# Tmem17 (Transmembrane protein 17), Rattus norvegicus

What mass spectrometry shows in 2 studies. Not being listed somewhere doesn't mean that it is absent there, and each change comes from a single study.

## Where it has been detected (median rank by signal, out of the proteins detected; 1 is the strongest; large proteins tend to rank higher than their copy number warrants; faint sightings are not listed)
- INS-1E cells — rank 6500 of 10000 (1 study)

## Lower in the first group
- 1 day of differentiation vs undifferentiated myoblasts, in membrane-enriched fraction of rat L6 myoblast cell line differentiated into myotubes: 1.4x (n=3)
- 3 days of differentiation vs undifferentiated myoblasts, in membrane-enriched fraction of rat L6 myoblast cell line differentiated into myotubes: 1.8x (n=3)
- 7-day myotubes vs undifferentiated myoblasts, in membrane-enriched fraction of rat L6 myoblast cell line differentiated into myotubes: 2x (n=3)

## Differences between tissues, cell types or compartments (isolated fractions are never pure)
- membrane fraction vs total lysate, in Rattus norvegicus INS-1E cells: 1.7x higher (n=3)